Escherichia coli comR (HTH-type transcriptional repressor ComR) [P75952]

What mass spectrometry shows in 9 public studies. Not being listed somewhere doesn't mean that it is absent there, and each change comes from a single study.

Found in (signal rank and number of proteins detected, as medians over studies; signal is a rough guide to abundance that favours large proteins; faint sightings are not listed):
cultured cells  no. 1400 of 2200 (7 studies, 750 to 1700)
biofilm  no. 1800 of 2500 (1 study)

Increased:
sdsR deletion vs wild type [Escherichia coli K-12 MG1655 cells grown in Gutnick minimal medium and nitrogen-starved for 24 h]: 1.3-fold (n=3)

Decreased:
5x rnpA49 amplification vs rnpA49 parent, both at 30 C [Escherichia coli K-12 MG1655 cultures]: 1.3-fold (n=2)
tolC ybjP double deletion vs wild type, exponential phase [Escherichia coli BW25113 cells grown in Mueller Hinton broth, exponential phase]: 1.8-fold (n=3)
tolC ybjP double deletion vs wild type, stationary phase [Escherichia coli BW25113 cells grown in Mueller Hinton broth, stationary phase]: 1.5-fold (n=3)